== Danio rerio slc1a2b – Amino acid transporter ==

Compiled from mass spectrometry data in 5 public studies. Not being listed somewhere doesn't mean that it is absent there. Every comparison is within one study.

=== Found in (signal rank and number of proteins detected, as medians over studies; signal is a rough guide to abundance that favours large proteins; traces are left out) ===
- tectum and habenula: #34 of 720 (1 study)
- telencephalon: #51 of 700 (1 study)
- medulla oblongata: #62 of 580 (1 study)
- larva: #360 of 6000 (1 study)
- eye: #510 of 2700 (1 study)
- larval trunk: #1700 of 5700 (1 study)

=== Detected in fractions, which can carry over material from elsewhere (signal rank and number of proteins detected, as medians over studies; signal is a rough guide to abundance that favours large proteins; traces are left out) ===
- brain, myelin: #68 of 480 (1 study)
- retina photoreceptors, outer segments: #260 of 1000 (1 study)